**HexCer 34:1;O2**

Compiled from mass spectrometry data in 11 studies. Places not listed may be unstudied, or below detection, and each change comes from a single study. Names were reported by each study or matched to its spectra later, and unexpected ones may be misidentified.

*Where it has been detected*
- skeletal muscle (Danio rerio) — 1 study
- tongue (Homo sapiens) — 1 study
- 22Rv1 cells (Homo sapiens) — 1 study
- RCC4 cells (Homo sapiens) — 1 study
- brown adipose tissue (Mus musculus) — 1 study
- heart (Mus musculus) — 1 study
- liver (Mus musculus) — 1 study
- cerebral cortex (Mus musculus) — 1 study
- feces (Mus musculus) — 1 study
- blood serum (Rattus norvegicus) — 1 study
- hippocampus (Rattus norvegicus) — 1 study
- kidney (Rattus norvegicus) — 1 study
- lung (Rattus norvegicus) — 1 study
- liver (Rattus norvegicus) — 1 study

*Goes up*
- tongue epithelial tissue of oral cancer patients | oral squamous cell carcinoma vs healthy contralateral tongue tissue | 2.7× (n=10)